Sus scrofa IGF2 (Insulin-like growth factor 2) [P23695]

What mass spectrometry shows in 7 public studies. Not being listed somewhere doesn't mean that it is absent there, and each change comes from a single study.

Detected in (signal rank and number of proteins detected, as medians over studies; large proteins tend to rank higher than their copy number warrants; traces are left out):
- cerebrospinal fluid: #140 of 740 (1 study)
- blood serum: #220 of 320 (1 study)
- skeletal muscle: #1400 of 2100 (1 study)
- pancreas: #3800 of 6000 (1 study)

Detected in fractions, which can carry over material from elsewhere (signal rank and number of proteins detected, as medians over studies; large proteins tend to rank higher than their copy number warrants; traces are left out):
- seminal plasma, extracellular vesicles: #150 of 1200 (1 study)
- blood plasma, depleted of abundant proteins: #230 of 1100 (1 study)

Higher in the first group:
- Duchenne muscular dystrophy model (DMD exon 52 deletion) vs wild type — skeletal muscle (tibialis cranialis) of 3.5-month-old pigs — 4.3× (n=3)

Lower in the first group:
- abdominal sepsis with early APRV vs sham laparotomy — blood plasma of female Yorkshire pigs depleted of abundant proteins, 36 h into the experiment — 1.7× (n=4)